ZMO1372 – Short-chain dehydrogenase/reductase SDR, Zymomonas mobilis

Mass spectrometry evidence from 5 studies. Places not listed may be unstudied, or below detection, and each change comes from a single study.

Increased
• Zymomonas mobilis ZM4 cultures in minimal glucose medium | oxygen exposure for 15 min vs anaerobic time zero | 1.9-fold (n=3)
• Zymomonas mobilis ZM4 cultures in minimal glucose medium | oxygen exposure for 30 min vs anaerobic time zero | 1.8-fold (n=3)
• cell pellets of Zymomonas mobilis ZM4 expressing Caulobacter crescentus glycosyl hydrolase GH3 | cellobiose-adapted growth vs glucose growth | 18-fold (n=3)
• cell pellets of Zymomonas mobilis ZM4 expressing Caulobacter crescentus glycosyl hydrolase GH3 | sucrose-adapted growth vs glucose growth | 6-fold (n=3)
• extracellular fraction (culture supernatant) of Zymomonas mobilis ZM4 expressing Caulobacter crescentus glycosyl hydrolase GH3 | cellobiose-adapted growth vs glucose growth | quantified only in cellobiose (n=3)
• Zymomonas mobilis ZM4 cells grown in rich medium with glucose | aerobic vs anaerobic growth, rich medium, growth phase | quantified only in RMG aerobic growth (n=3)
• Zymomonas mobilis ZM4 cells grown in rich medium with glucose | aerobic vs anaerobic growth, rich medium, stationary phase | quantified only in RMG aerobic stationary (n=3)
• anaerobic minimal-medium cultures of Zymomonas mobilis ZM4 grown on glucose | 6 h vs first sample during ammonium-limited shift to N2 fixation | 4.5-fold (n=3)
• Zymomonas mobilis ZM4 cultures grown anaerobically | 0.6 M ethanol vs untreated minimal medium | 3.4-fold (n=3)